Rhodotorula toruloides CCR4-NOT transcriptional complex subunit CAF120 (RHTO_00404)

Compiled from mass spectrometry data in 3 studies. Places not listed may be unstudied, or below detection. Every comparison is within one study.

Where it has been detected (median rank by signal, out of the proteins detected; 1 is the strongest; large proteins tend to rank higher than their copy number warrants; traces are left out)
- cultured cells; no. 1300 of 2800 (3 studies, 1300 to 1700)

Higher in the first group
- 120 h stationary phase vs 48 h exponential phase, in Rhodotorula toruloides cells grown on xylose in batch bioreactors: 1.8× (n=3)
- 168 h late stationary phase vs 48 h exponential phase, in Rhodotorula toruloides cells grown on xylose in batch bioreactors: 1.8× (n=3)